Title: cobO (Corrinoid adenosyltransferase) in Pseudomonas aeruginosa

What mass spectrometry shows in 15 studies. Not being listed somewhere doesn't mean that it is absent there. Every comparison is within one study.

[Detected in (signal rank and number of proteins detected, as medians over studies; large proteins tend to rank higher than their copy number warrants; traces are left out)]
cultured cells (Pseudomonas aeruginosa with Pseudomonas phage WCHPA-P1)  #610 of 3400 (1 study)
cultured cells (Pseudomonas aeruginosa with Pseudomonas phage phiKZ)  #1200 of 3000 (2 studies, 930 to 1500)
cultured cells  #1200 of 2900 (12 studies, middle half 1100 to 1300)

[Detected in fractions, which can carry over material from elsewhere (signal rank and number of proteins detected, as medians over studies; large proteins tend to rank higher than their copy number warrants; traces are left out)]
cultured cells, extracellular vesicles  #400 of 1800 (1 study)

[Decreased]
carbenicillin (4 h) vs untreated 4 h control [Pseudomonas aeruginosa clinical isolate LESB58 grown in cation-adjusted Mueller-Hinton broth]: 1.8× (n=4)